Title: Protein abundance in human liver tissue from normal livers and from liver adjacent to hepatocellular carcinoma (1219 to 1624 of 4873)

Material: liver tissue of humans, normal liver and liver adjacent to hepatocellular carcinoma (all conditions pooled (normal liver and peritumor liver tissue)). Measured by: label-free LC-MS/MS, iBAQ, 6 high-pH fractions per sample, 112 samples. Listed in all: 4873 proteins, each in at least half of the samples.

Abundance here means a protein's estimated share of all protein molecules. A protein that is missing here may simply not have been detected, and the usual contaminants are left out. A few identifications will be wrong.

DSTN (Destrin)	74 ppm
GFPT1 (Glutamine--fructose-6-phosphate aminotransferase [isomerizing] 1)	74 ppm
ARSL (Arylsulfatase L)	74 ppm, detected in 110 of 112
SSBP1 (Single-stranded DNA-binding protein, mitochondrial)	74 ppm, detected in 110 of 112
HMOX2 (Heme oxygenase 2)	74 ppm
PYGB (Glycogen phosphorylase, brain form)	74 ppm
SEC24D (Protein transport protein Sec24D)	74 ppm
BPNT1 (3'(2'),5'-bisphosphate nucleotidase 1)	74 ppm
ASPN (Asporin)	73 ppm, detected in 111 of 112
RTCB (RNA-splicing ligase RtcB homolog)	73 ppm
IGHG4 (Immunoglobulin heavy constant gamma 4)	73 ppm, detected in 110 of 112
CLEC4G (C-type lectin domain family 4 member G)	73 ppm, detected in 109 of 112
ARL1 (ADP-ribosylation factor-like protein 1)	73 ppm
TMEM256 (Transmembrane protein 256)	73 ppm, detected in 109 of 112
POFUT1 (GDP-fucose protein O-fucosyltransferase 1)	73 ppm, detected in 111 of 112
PPIF (Peptidyl-prolyl cis-trans isomerase F, mitochondrial)	73 ppm
QARS1 (Glutamine--tRNA ligase)	73 ppm
TSN (Translin)	73 ppm
GNAI3 (Guanine nucleotide-binding protein G(i) subunit alpha-3)	73 ppm
APOA2 (Apolipoprotein A-II)	72 ppm, detected in 99 of 112
HAO2 (2-Hydroxyacid oxidase 2)	72 ppm
PPIL1 (Peptidyl-prolyl cis-trans isomerase-like 1)	72 ppm, detected in 111 of 112
ARHGAP1 (Rho GTPase-activating protein 1)	72 ppm
TTR (Transthyretin)	72 ppm, detected in 109 of 112
MANF (Mesencephalic astrocyte-derived neurotrophic factor)	72 ppm
SFXN2 (Sideroflexin-2)	72 ppm, detected in 111 of 112
AADAT (Kynurenine/alpha-aminoadipate aminotransferase, mitochondrial)	72 ppm
CNIH1 (Protein cornichon homolog 1)	72 ppm, detected in 102 of 112
CAMK2D (Calcium/calmodulin-dependent protein kinase type II subunit delta)	72 ppm, detected in 111 of 112
BBOX1 (Gamma-butyrobetaine dioxygenase)	72 ppm, detected in 110 of 112
CSTB (Cystatin-B)	71 ppm, detected in 106 of 112
MARCKS (Myristoylated alanine-rich C-kinase substrate)	71 ppm
SPTLC2 (Serine palmitoyltransferase 2)	71 ppm, detected in 101 of 112
CNP (2',3'-cyclic-nucleotide 3'-phosphodiesterase)	71 ppm, detected in 110 of 112
WARS1 (Tryptophan--tRNA ligase, cytoplasmic)	71 ppm
SKP1 (S-phase kinase-associated protein 1)	71 ppm, detected in 110 of 112
NAXE (NAD(P)H-hydrate epimerase)	70 ppm
ACBD5 (Acyl-CoA-binding domain-containing protein 5)	70 ppm
LANCL1 (Glutathione S-transferase LANCL1)	70 ppm
S100A4 (Protein S100-A4)	70 ppm, detected in 109 of 112
DLAT (Dihydrolipoyllysine-residue acetyltransferase component of pyruvate dehydrogenase complex, mitochondrial)	70 ppm
PTRH2 (Peptidyl-tRNA hydrolase 2, mitochondrial)	70 ppm, detected in 110 of 112
AGT (Angiotensinogen)	70 ppm, detected in 110 of 112
PSMD2 (26S proteasome non-ATPase regulatory subunit 2)	70 ppm
TXNL1 (Thioredoxin-like protein 1)	70 ppm
RPL37A (Large ribosomal subunit protein eL43)	70 ppm, detected in 92 of 112
CBR3 (Carbonyl reductase [NADPH] 3)	70 ppm, detected in 106 of 112
COL18A1 (Collagen alpha-1(XVIII) chain)	70 ppm
ATIC (Bifunctional purine biosynthesis protein ATIC)	69 ppm
NANS (N-acetylneuraminate-9-phosphate synthase)	69 ppm
NDUFA6 (NADH dehydrogenase [ubiquinone] 1 alpha subcomplex subunit 6)	69 ppm, detected in 111 of 112
HMOX1 (Heme oxygenase 1)	69 ppm, detected in 111 of 112
PSMD3 (26S proteasome non-ATPase regulatory subunit 3)	69 ppm
EIF3C/EIF3CL (Eukaryotic translation initiation factor 3 subunit C)	69 ppm
DNPEP (Aspartyl aminopeptidase)	69 ppm
RAB21 (Ras-related protein Rab-21)	69 ppm
SDSL (Serine dehydratase-like)	69 ppm, detected in 110 of 112
TMUB1 (Transmembrane and ubiquitin-like domain-containing protein 1)	69 ppm, detected in 110 of 112
ABCB11 (Bile salt export pump)	68 ppm
M6PR (Cation-dependent mannose-6-phosphate receptor)	68 ppm, detected in 110 of 112
SRSF3 (Serine/arginine-rich splicing factor 3)	68 ppm, detected in 110 of 112
EIF3K (Eukaryotic translation initiation factor 3 subunit K)	68 ppm
C8orf82 (UPF0598 protein C8orf82)	68 ppm
PPM1A (Protein phosphatase 1A)	68 ppm
CYBC1 (Cytochrome b-245 chaperone 1)	68 ppm, detected in 110 of 112
SLCO1B3 (Solute carrier organic anion transporter family member 1B3)	68 ppm, detected in 109 of 112
FOLR2 (Folate receptor beta)	68 ppm, detected in 110 of 112
SUCLA2 (Succinate--CoA ligase [ADP-forming] subunit beta, mitochondrial)	67 ppm
PRPF19 (Pre-mRNA-processing factor 19)	67 ppm
VIL1 (Villin-1)	67 ppm, detected in 110 of 112
PDZK1/PDZK1P1 (Na(+)/H(+) exchange regulatory cofactor NHE-RF3)	67 ppm
PSMC6 (26S proteasome regulatory subunit 10B)	67 ppm
SLCO2B1 (Solute carrier organic anion transporter family member 2B1)	67 ppm, detected in 110 of 112
GLS2 (Glutaminase liver isoform, mitochondrial)	67 ppm
TIMM8A (Mitochondrial import inner membrane translocase subunit Tim8 A)	67 ppm
LTF (Lactotransferrin)	67 ppm, detected in 110 of 112
MAPK1 (Mitogen-activated protein kinase 1)	67 ppm
TBCA (Tubulin-specific chaperone A)	67 ppm, detected in 110 of 112
KARS1 (Lysine--tRNA ligase)	67 ppm
TMOD3 (Tropomodulin-3)	67 ppm
C1QB (Complement C1q subcomponent subunit B)	67 ppm, detected in 110 of 112
PSMC4 (26S proteasome regulatory subunit 6B)	66 ppm
NDUFB6 (NADH dehydrogenase [ubiquinone] 1 beta subcomplex subunit 6)	66 ppm, detected in 111 of 112
KNG1 (Kininogen-1)	66 ppm
SNTB1 (Beta-1-syntrophin)	66 ppm, detected in 110 of 112
ITIH1 (Inter-alpha-trypsin inhibitor heavy chain H1)	66 ppm
PGM3 (Phosphoacetylglucosamine mutase)	66 ppm
H1-2 (Histone H1.2)	66 ppm, detected in 100 of 112
RSU1 (Ras suppressor protein 1)	66 ppm
HACD2 (Very-long-chain (3R)-3-hydroxyacyl-CoA dehydratase 2)	66 ppm
TOMM40 (Mitochondrial import receptor subunit TOM40 homolog)	66 ppm
CD36 (Platelet glycoprotein 4)	66 ppm, detected in 110 of 112
VPS26A (Vacuolar protein sorting-associated protein 26A)	66 ppm
AGPAT2 (1-acyl-sn-glycerol-3-phosphate acyltransferase beta)	65 ppm
MT-ND2 (NADH-ubiquinone oxidoreductase chain 2)	65 ppm, detected in 108 of 112
KDSR (3-ketodihydrosphingosine reductase)	65 ppm, detected in 110 of 112
AGPAT3 (1-acyl-sn-glycerol-3-phosphate acyltransferase gamma)	65 ppm, detected in 111 of 112
DDRGK1 (DDRGK domain-containing protein 1)	65 ppm, detected in 110 of 112
SLC22A1 (Solute carrier family 22 member 1)	65 ppm, detected in 110 of 112
TNXB (Tenascin-X)	65 ppm, detected in 111 of 112
CLIC4 (Chloride intracellular channel protein 4)	65 ppm
TMEM43 (Transmembrane protein 43)	65 ppm
BZW1 (eIF5-mimic protein 2)	65 ppm
GGCX (Vitamin K-dependent gamma-carboxylase)	65 ppm
HMGCS1 (Hydroxymethylglutaryl-CoA synthase, cytoplasmic)	65 ppm
SRSF2 (Serine/arginine-rich splicing factor 2)	65 ppm, detected in 111 of 112
DNAJC5 (DnaJ homolog subfamily C member 5)	64 ppm, detected in 111 of 112
PSMD5 (26S proteasome non-ATPase regulatory subunit 5)	64 ppm
RPL31 (Large ribosomal subunit protein eL31)	64 ppm, detected in 87 of 112
PPP1R7 (Protein phosphatase 1 regulatory subunit 7)	64 ppm
CYP51A1 (Lanosterol 14-alpha demethylase)	64 ppm
FGL1 (Fibrinogen-like protein 1)	64 ppm, detected in 110 of 112
FN3K (Fructosamine-3-kinase)	64 ppm, detected in 110 of 112
SEC11C (Signal peptidase complex catalytic subunit SEC11C)	64 ppm, detected in 109 of 112
RNF170 (E3 ubiquitin-protein ligase RNF170)	64 ppm, detected in 109 of 112
DNAJA2 (DnaJ homolog subfamily A member 2)	64 ppm
PSMD1 (26S proteasome non-ATPase regulatory subunit 1)	64 ppm
TMEM63B (Mechanosensitive cation channel TMEM63B)	64 ppm, detected in 109 of 112
TWF2 (Twinfilin-2)	64 ppm, detected in 111 of 112
NDUFS8 (NADH dehydrogenase [ubiquinone] iron-sulfur protein 8, mitochondrial)	64 ppm
A1CF (APOBEC1 complementation factor)	63 ppm
DERL1 (Derlin-1)	63 ppm
C6orf120 (UPF0669 protein C6orf120)	63 ppm, detected in 109 of 112
STT3B (Dolichyl-diphosphooligosaccharide--protein glycosyltransferase subunit STT3B)	63 ppm
TMEM126A (Transmembrane protein 126A)	63 ppm, detected in 110 of 112
TTPA (Alpha-tocopherol transfer protein)	63 ppm
DSP (Desmoplakin)	63 ppm
TM9SF3 (Transmembrane 9 superfamily member 3)	63 ppm
HSPA4 (Heat shock 70 kDa protein 4)	63 ppm
PACSIN3 (Protein kinase C and casein kinase substrate in neurons protein 3)	63 ppm
OGN (Mimecan)	62 ppm, detected in 109 of 112
IGHV3-48 (Immunoglobulin heavy variable 3-48)	62 ppm, detected in 110 of 112
FBLN1 (Fibulin-1)	62 ppm, detected in 111 of 112
CBX3 (Chromobox protein homolog 3)	62 ppm, detected in 108 of 112
PSMC5 (26S proteasome regulatory subunit 8)	62 ppm
ZMPSTE24 (CAAX prenyl protease 1 homolog)	61 ppm
CD302 (CD302 antigen)	61 ppm, detected in 108 of 112
SGPL1 (Sphingosine-1-phosphate lyase 1)	61 ppm
CD99 (CD99 antigen)	61 ppm, detected in 109 of 112
S100A16 (Protein S100-A16)	61 ppm, detected in 110 of 112
IFITM3 (Interferon-induced transmembrane protein 3)	61 ppm, detected in 104 of 112
DNAJC11 (DnaJ homolog subfamily C member 11)	61 ppm
FAU (Ubiquitin-like FUBI-ribosomal protein eS30 fusion protein)	60 ppm, detected in 79 of 112
DCTN2 (Dynactin subunit 2)	60 ppm
RPS7 (Small ribosomal subunit protein eS7)	60 ppm, detected in 105 of 112
PEX11B (Peroxisomal membrane protein 11B)	60 ppm
EIF3H (Eukaryotic translation initiation factor 3 subunit H)	60 ppm
DPM1 (Dolichol-phosphate mannosyltransferase subunit 1)	60 ppm
CDK5RAP3 (CDK5 regulatory subunit-associated protein 3)	60 ppm, detected in 111 of 112
PITPNA (Phosphatidylinositol transfer protein alpha isoform)	60 ppm
LIPA (Lysosomal acid lipase/cholesteryl ester hydrolase)	60 ppm, detected in 110 of 112
ITIH2 (Inter-alpha-trypsin inhibitor heavy chain H2)	60 ppm
HACL1 (2-hydroxyacyl-CoA lyase 1)	60 ppm
NDUFA2 (NADH dehydrogenase [ubiquinone] 1 alpha subcomplex subunit 2)	60 ppm, detected in 109 of 112
RAB8A (Ras-related protein Rab-8A)	59 ppm
UGT1A3 (UDP-glucuronosyltransferase 1A3)	59 ppm, detected in 110 of 112
FCGR3A (Low affinity immunoglobulin gamma Fc region receptor III-A)	59 ppm, detected in 110 of 112
XYLB (Xylulose kinase)	59 ppm
RPS28 (Small ribosomal subunit protein eS28)	59 ppm, detected in 95 of 112
FBL (rRNA 2'-O-methyltransferase fibrillarin)	59 ppm
PRCP (Lysosomal Pro-X carboxypeptidase)	59 ppm, detected in 110 of 112
THNSL1 (Threonine synthase-like 1)	59 ppm, detected in 110 of 112
RPL32 (Large ribosomal subunit protein eL32)	59 ppm
AP2A2 (AP-2 complex subunit alpha-2)	59 ppm
MTX1 (Metaxin-1)	59 ppm
PRKAR2A (cAMP-dependent protein kinase type II-alpha regulatory subunit)	59 ppm
EIF3A (Eukaryotic translation initiation factor 3 subunit A)	59 ppm
ADI1 (Acireductone dioxygenase)	59 ppm, detected in 111 of 112
LPP (Lipoma-preferred partner)	59 ppm, detected in 111 of 112
CDH2 (Cadherin-2)	59 ppm
USP5 (Ubiquitin carboxyl-terminal hydrolase 5)	59 ppm
GLRX5 (Glutaredoxin-related protein 5, mitochondrial)	58 ppm
ACSM5 (Acyl-coenzyme A synthetase ACSM5, mitochondrial)	58 ppm, detected in 111 of 112
NOMO2/NOMO3 (BOS complex subunit NOMO2)	58 ppm
STRAP (Serine-threonine kinase receptor-associated protein)	58 ppm
IGKV1-33 (Immunoglobulin kappa variable 1-33)	58 ppm, detected in 105 of 112
STIM1 (Stromal interaction molecule 1)	58 ppm
CYBB (NADPH oxidase 2)	58 ppm
TRIM25 (E3 ubiquitin/ISG15 ligase TRIM25)	58 ppm, detected in 111 of 112
PSMC3 (26S proteasome regulatory subunit 6A)	58 ppm
FDX1 (Adrenodoxin, mitochondrial)	58 ppm, detected in 108 of 112
GMPPB (Mannose-1-phosphate guanylyltransferase catalytic subunit beta)	58 ppm
NDUFB7 (NADH dehydrogenase [ubiquinone] 1 beta subcomplex subunit 7)	58 ppm, detected in 110 of 112
NARS1 (Asparagine--tRNA ligase, cytoplasmic)	58 ppm
S100A13 (Protein S100-A13)	58 ppm, detected in 109 of 112
FSCN1 (Fascin)	58 ppm, detected in 111 of 112
OPA1 (Dynamin-like GTPase OPA1, mitochondrial)	57 ppm
TRA2B (Transformer-2 protein homolog beta)	57 ppm, detected in 111 of 112
ALCAM (CD166 antigen)	57 ppm
ABCC6 (ATP-binding cassette sub-family C member 6)	57 ppm, detected in 110 of 112
TAT (Tyrosine aminotransferase)	57 ppm
DHRS2 (Dehydrogenase/reductase SDR family member 2, mitochondrial)	57 ppm, detected in 100 of 112
TIMM50 (Mitochondrial import inner membrane translocase subunit TIM50)	57 ppm, detected in 111 of 112
RTN3 (Reticulon-3)	57 ppm
RAP2C (Ras-related protein Rap-2c)	56 ppm, detected in 111 of 112
GNB4 (Guanine nucleotide-binding protein subunit beta-4)	56 ppm
PRRC1 (Protein PRRC1)	56 ppm
SRPRA (Signal recognition particle receptor subunit alpha)	56 ppm
SEC24C (Protein transport protein Sec24C)	56 ppm
ROMO1 (Reactive oxygen species modulator 1)	56 ppm, detected in 106 of 112
COX17 (Cytochrome c oxidase copper chaperone)	56 ppm, detected in 110 of 112
ABHD16A (Phosphatidylserine lipase ABHD16A)	56 ppm
ABCA6 (ATP-binding cassette sub-family A member 6)	56 ppm, detected in 110 of 112
RRAS (Ras-related protein R-Ras)	56 ppm
POLDIP2 (Polymerase delta-interacting protein 2)	56 ppm
PSMB9 (Proteasome subunit beta type-9)	56 ppm, detected in 110 of 112
ACAD9 (Complex I assembly factor ACAD9, mitochondrial)	55 ppm
TINAGL1 (Tubulointerstitial nephritis antigen-like)	55 ppm
IGKV3-11 (Immunoglobulin kappa variable 3-11)	55 ppm, detected in 100 of 112
VKORC1L1 (Vitamin K epoxide reductase complex subunit 1-like protein 1)	55 ppm, detected in 110 of 112
NDUFA7 (NADH dehydrogenase [ubiquinone] 1 alpha subcomplex subunit 7)	55 ppm, detected in 101 of 112
PAFAH1B2 (Platelet-activating factor acetylhydrolase IB subunit alpha2)	55 ppm
C1S (Complement C1s subcomponent)	55 ppm, detected in 110 of 112
PDLIM5 (PDZ and LIM domain protein 5)	55 ppm
GLB1 (Beta-galactosidase)	55 ppm
SNRPD1 (Small nuclear ribonucleoprotein Sm D1)	55 ppm, detected in 103 of 112
FUCA1 (Tissue alpha-L-fucosidase)	55 ppm
LETM1 (Mitochondrial proton/calcium exchanger protein)	55 ppm
PRKAA1 (5'-AMP-activated protein kinase catalytic subunit alpha-1)	54 ppm
ATP6V1A (V-type proton ATPase catalytic subunit A)	54 ppm
CSNK2B (Casein kinase II subunit beta)	54 ppm
HDAC6 (Protein deacetylase HDAC6)	54 ppm, detected in 110 of 112
HSPB6 (Heat shock protein beta-6)	54 ppm, detected in 106 of 112
LBR (Delta(14)-sterol reductase LBR)	54 ppm, detected in 110 of 112
CLRN3 (Clarin-3)	54 ppm, detected in 107 of 112
AQP1 (Aquaporin-1)	54 ppm
BET1 (BET1 homolog)	54 ppm, detected in 109 of 112
KYNU (Kynureninase)	54 ppm
NPEPPS (Puromycin-sensitive aminopeptidase)	54 ppm
BAX (Apoptosis regulator BAX)	54 ppm, detected in 110 of 112
MIA2 (Melanoma inhibitory activity protein 2)	54 ppm
SRI (Sorcin)	54 ppm
UFC1 (Ubiquitin-fold modifier-conjugating enzyme 1)	54 ppm
MT-ND4 (NADH-ubiquinone oxidoreductase chain 4)	54 ppm
CORO1C (Coronin-1C)	54 ppm
LGMN (Legumain)	54 ppm
RMDN3 (Regulator of microtubule dynamics protein 3)	54 ppm, detected in 110 of 112
AFMID (Kynurenine formamidase)	54 ppm, detected in 110 of 112
SLC22A9 (Organic anion transporter 7)	53 ppm, detected in 110 of 112
YBX1 (Y-box-binding protein 1)	53 ppm
FKBP4 (Peptidyl-prolyl cis-trans isomerase FKBP4)	53 ppm
FUNDC2 (FUN14 domain-containing protein 2)	53 ppm, detected in 104 of 112
CYP4F3 (Cytochrome P450 4F3)	53 ppm, detected in 110 of 112
PABPC1 (Polyadenylate-binding protein 1)	53 ppm
HEXB (Beta-hexosaminidase subunit beta)	53 ppm, detected in 111 of 112
VARS1 (Valine--tRNA ligase)	53 ppm
LRP1 (Prolow-density lipoprotein receptor-related protein 1)	53 ppm
SCRN2 (Secernin-2)	52 ppm
STARD10 (START domain-containing protein 10)	52 ppm
CTSA (Lysosomal protective protein)	52 ppm, detected in 110 of 112
LYPLA1 (Acyl-protein thioesterase 1)	52 ppm, detected in 109 of 112
ARPC1A (Actin-related protein 2/3 complex subunit 1A)	52 ppm
CD74 (HLA class II histocompatibility antigen gamma chain)	52 ppm, detected in 110 of 112
AHCYL1 (S-adenosylhomocysteine hydrolase-like protein 1)	52 ppm
MYO18A (Unconventional myosin-XVIIIa)	52 ppm
VTA1 (Vacuolar protein sorting-associated protein VTA1 homolog)	52 ppm
TXNRD1 (Thioredoxin reductase 1, cytoplasmic)	52 ppm
RDH10 (Retinol dehydrogenase 10)	52 ppm
ELMOD2 (ELMO domain-containing protein 2)	52 ppm, detected in 110 of 112
NT5E (5'-nucleotidase)	52 ppm
CA14 (Carbonic anhydrase 14)	52 ppm, detected in 107 of 112
ATP6V0D1 (V-type proton ATPase subunit d 1)	51 ppm
NHERF1 (Na(+)/H(+) exchange regulatory cofactor NHE-RF1)	51 ppm
RAC2 (Ras-related C3 botulinum toxin substrate 2)	51 ppm
PEF1 (Peflin)	51 ppm
SF3B3 (Splicing factor 3B subunit 3)	51 ppm
TLCD4 (TLC domain-containing protein 4)	51 ppm, detected in 111 of 112
PSMB7 (Proteasome subunit beta type-7)	51 ppm, detected in 111 of 112
PREB (Guanine nucleotide-exchange factor SEC12)	51 ppm
COASY (Bifunctional coenzyme A synthase)	51 ppm
MAIP1 (m-AAA protease-interacting protein 1, mitochondrial)	51 ppm
DPP3 (Dipeptidyl peptidase 3)	51 ppm
OPA3 (Optic atrophy 3 protein)	51 ppm, detected in 106 of 112
SLC25A22 (Mitochondrial glutamate carrier 1)	51 ppm
COL4A2 (Collagen alpha-2(IV) chain)	50 ppm
F11R (Junctional adhesion molecule A)	50 ppm
CORO1A (Coronin-1A)	50 ppm
FBLN5 (Fibulin-5)	50 ppm, detected in 105 of 112
DYNC1H1 (Cytoplasmic dynein 1 heavy chain 1)	50 ppm
FDFT1 (Squalene synthase)	50 ppm
AP1M1 (AP-1 complex subunit mu-1)	50 ppm
ASMTL (Probable bifunctional dTTP/UTP pyrophosphatase/methyltransferase protein)	50 ppm, detected in 110 of 112
U2AF2 (Splicing factor U2AF 65 kDa subunit)	50 ppm, detected in 111 of 112
COL4A1 (Collagen alpha-1(IV) chain)	50 ppm
MESD (LRP chaperone MESD)	50 ppm, detected in 111 of 112
MGMT (Methylated-DNA--protein-cysteine methyltransferase)	50 ppm, detected in 110 of 112
ANP32A (Acidic leucine-rich nuclear phosphoprotein 32 family member A)	50 ppm
PSMD12 (26S proteasome non-ATPase regulatory subunit 12)	50 ppm
PSMD14 (26S proteasome non-ATPase regulatory subunit 14)	50 ppm
CFL2 (Cofilin-2)	49 ppm, detected in 111 of 112
FCGR2B (Low affinity immunoglobulin gamma Fc region receptor II-b)	49 ppm, detected in 110 of 112
MFAP5 (Microfibrillar-associated protein 5)	49 ppm, detected in 103 of 112
EIF3M (Eukaryotic translation initiation factor 3 subunit M)	49 ppm
EIF4A3 (Eukaryotic initiation factor 4A-III)	49 ppm
GIMAP4 (GTPase IMAP family member 4)	49 ppm, detected in 110 of 112
SNX3 (Sorting nexin-3)	49 ppm, detected in 111 of 112
HDLBP (Vigilin)	49 ppm
SCO1 (Protein SCO1 homolog, mitochondrial)	49 ppm, detected in 111 of 112
AIMP2 (Aminoacyl tRNA synthase complex-interacting multifunctional protein 2)	49 ppm, detected in 111 of 112
RAB5B (Ras-related protein Rab-5B)	49 ppm
PTMA (Prothymosin alpha)	49 ppm, detected in 105 of 112
C2orf72 (Uncharacterized protein C2orf72)	49 ppm
MT-ND5 (NADH-ubiquinone oxidoreductase chain 5)	48 ppm
SLC67A1 (Solute carrier family 67 member A1)	48 ppm, detected in 106 of 112
NUCB2 (Nucleobindin-2)	48 ppm
HINT3 (Adenosine 5'-monophosphoramidase HINT3)	48 ppm, detected in 109 of 112
PMPCA (Mitochondrial-processing peptidase subunit alpha)	48 ppm
CHMP6 (Charged multivesicular body protein 6)	48 ppm
ACSL3 (Fatty acid CoA ligase Acsl3)	48 ppm
TPD52 (Tumor protein D52)	48 ppm, detected in 110 of 112
CSNK2A1/CSNK2A3 (Casein kinase II subunit alpha)	48 ppm
ALG2 (Alpha-1,3/1,6-mannosyltransferase ALG2)	48 ppm, detected in 110 of 112
AK1 (Adenylate kinase isoenzyme 1)	48 ppm, detected in 110 of 112
ACTR1A (Alpha-centractin)	48 ppm
PAFAH1B1 (Platelet-activating factor acetylhydrolase IB subunit beta)	48 ppm
RPL21 (Large ribosomal subunit protein eL21)	48 ppm, detected in 93 of 112
SLC39A7 (Zinc transporter SLC39A7)	48 ppm, detected in 81 of 112
GGT1 (Glutathione hydrolase 1 proenzyme)	48 ppm, detected in 110 of 112
PNKD (Probable thioesterase PNKD)	47 ppm
UFSP2 (Ufm1-specific protease 2)	47 ppm
GRPEL1 (GrpE protein homolog 1, mitochondrial)	47 ppm
FLOT1 (Flotillin-1)	47 ppm, detected in 110 of 112
CFHR1 (Complement factor H-related protein 1)	47 ppm, detected in 109 of 112
TWF1 (Twinfilin-1)	47 ppm
GSTM3 (Glutathione S-transferase Mu 3)	47 ppm
NAXD (ATP-dependent (S)-NAD(P)H-hydrate dehydratase)	46 ppm
MTARC1 (Mitochondrial amidoxime-reducing component 1)	46 ppm, detected in 111 of 112
ACP2 (Lysosomal acid phosphatase)	46 ppm
SH3BGRL3 (SH3 domain-binding glutamic acid-rich-like protein 3)	46 ppm, detected in 105 of 112
LAMC1 (Laminin subunit gamma-1)	46 ppm, detected in 111 of 112
MPO (Myeloperoxidase)	46 ppm
PEX14 (Peroxisomal membrane protein PEX14)	46 ppm
TOR1AIP2 (Torsin-1A-interacting protein 2)	46 ppm, detected in 111 of 112
SCLY (Selenocysteine lyase)	46 ppm
ENPP1 (Ectonucleotide pyrophosphatase/phosphodiesterase family member 1)	46 ppm
MPC1 (Mitochondrial pyruvate carrier 1)	46 ppm, detected in 78 of 112
COPS6 (COP9 signalosome complex subunit 6)	46 ppm
KCTD12 (BTB/POZ domain-containing protein KCTD12)	46 ppm
RPL24 (Large ribosomal subunit protein eL24)	46 ppm, detected in 107 of 112
HDHD5 (Haloacid dehalogenase-like hydrolase domain-containing 5)	46 ppm, detected in 110 of 112
OGDHL (2-oxoglutarate dehydrogenase-like, mitochondrial)	46 ppm, detected in 110 of 112
MTCH1 (Mitochondrial carrier homolog 1)	46 ppm
GSTT2B/GSTT2 (Glutathione S-transferase theta-2B)	46 ppm, detected in 85 of 112
KTN1 (Kinectin)	46 ppm
AKR1B1 (Aldo-keto reductase family 1 member B1)	46 ppm
BCL2L13 (Bcl-2-like protein 13)	46 ppm
UBE2I (SUMO-conjugating enzyme UBC9)	46 ppm, detected in 104 of 112
ATAD1 (Outer mitochondrial transmembrane helix translocase)	46 ppm
PICALM (Phosphatidylinositol-binding clathrin assembly protein)	46 ppm
MVP (Major vault protein)	46 ppm
SHPK (Sedoheptulokinase)	45 ppm
RAB32 (Ras-related protein Rab-32)	45 ppm
L2HGDH (L-2-hydroxyglutarate dehydrogenase, mitochondrial)	45 ppm
CLTB (Clathrin light chain B)	45 ppm, detected in 97 of 112
PTPA (Serine/threonine-protein phosphatase 2A activator)	45 ppm
IST1 (IST1 homolog)	45 ppm
TIMM13 (Mitochondrial import inner membrane translocase subunit Tim13)	45 ppm, detected in 111 of 112
GHITM (Growth hormone-inducible transmembrane protein)	45 ppm, detected in 109 of 112
FMO4 (Dimethylaniline monooxygenase [N-oxide-forming] 4)	44 ppm, detected in 110 of 112
ARMC10 (Armadillo repeat-containing protein 10)	44 ppm, detected in 110 of 112
EHD2 (EH domain-containing protein 2)	44 ppm, detected in 110 of 112
LSM3 (U6 snRNA-associated Sm-like protein LSm3)	44 ppm, detected in 108 of 112
AP1B1 (AP-1 complex subunit beta-1)	44 ppm
SPTBN2 (Spectrin beta chain, non-erythrocytic 2)	44 ppm
ARL8B (ADP-ribosylation factor-like protein 8B)	44 ppm
FGGY (FGGY carbohydrate kinase domain-containing protein)	44 ppm
PDLIM1 (PDZ and LIM domain protein 1)	44 ppm, detected in 111 of 112
RAB35 (Ras-related protein Rab-35)	44 ppm
SUMF2 (Inactive C-alpha-formylglycine-generating enzyme 2)	44 ppm, detected in 111 of 112
DHRS7B (Dehydrogenase/reductase SDR family member 7B)	44 ppm, detected in 110 of 112
GNA13 (Guanine nucleotide-binding protein subunit alpha-13)	44 ppm
CEACAM1 (Cell adhesion molecule CEACAM1)	44 ppm, detected in 110 of 112
SF3A3 (Splicing factor 3A subunit 3)	44 ppm
NAAA (N-acylethanolamine-hydrolyzing acid amidase)	44 ppm, detected in 110 of 112
FAM120A (Constitutive coactivator of PPAR-gamma-like protein 1)	44 ppm
BCO2 (Carotenoid-cleaving dioxygenase, mitochondrial)	44 ppm, detected in 110 of 112
SNX5 (Sorting nexin-5)	43 ppm
SNRPF (Small nuclear ribonucleoprotein F)	43 ppm, detected in 101 of 112
ICAM1 (Intercellular adhesion molecule 1)	43 ppm, detected in 110 of 112
UBE2K (Ubiquitin-conjugating enzyme E2 K)	43 ppm, detected in 111 of 112
ATAD3A (ATPase family AAA domain-containing protein 3A)	43 ppm
DNAJA3 (DnaJ homolog subfamily A member 3, mitochondrial)	43 ppm
ITIH4 (Inter-alpha-trypsin inhibitor heavy chain H4)	43 ppm
TACO1 (Translational activator of cytochrome c oxidase 1)	43 ppm, detected in 111 of 112
DPAGT1 (UDP-N-acetylglucosamine--dolichyl-phosphate N-acetylglucosaminephosphotransferase)	43 ppm, detected in 85 of 112
PEX19 (Peroxisomal biogenesis factor 19)	43 ppm
YARS1 (Tyrosine--tRNA ligase, cytoplasmic)	43 ppm
SUN2 (SUN domain-containing protein 2)	43 ppm, detected in 110 of 112
DDX3X (ATP-dependent RNA helicase DDX3X)	43 ppm
SNRPN/SNRPB (Small nuclear ribonucleoprotein-associated protein N)	43 ppm
GJB1 (Gap junction beta-1 protein)	43 ppm, detected in 111 of 112
EPRS1 (Bifunctional glutamate/proline--tRNA ligase)	43 ppm
FKBP3 (Peptidyl-prolyl cis-trans isomerase FKBP3)	43 ppm, detected in 108 of 112
FARSB (Phenylalanine--tRNA ligase beta subunit)	42 ppm
AGK (Acylglycerol kinase, mitochondrial)	42 ppm
SYPL1 (Synaptophysin-like protein 1)	42 ppm, detected in 110 of 112
KHDRBS1 (KH domain-containing, RNA-binding, signal transduction-associated protein 1)	42 ppm, detected in 107 of 112
RTRAF (RNA transcription, translation and transport factor protein)	42 ppm
SNRPD3 (Small nuclear ribonucleoprotein Sm D3)	42 ppm, detected in 106 of 112
CFHR5 (Complement factor H-related protein 5)	42 ppm, detected in 109 of 112
INHBE (Inhibin beta E chain)	42 ppm, detected in 110 of 112
NSF (Vesicle-fusing ATPase)	42 ppm
SLC2A1 (Solute carrier family 2, facilitated glucose transporter member 1)	42 ppm, detected in 108 of 112
API5 (Apoptosis inhibitor 5)	42 ppm
GSDMD (Gasdermin-D)	42 ppm, detected in 110 of 112
AGXT2 (Alanine--glyoxylate aminotransferase 2, mitochondrial)	42 ppm, detected in 99 of 112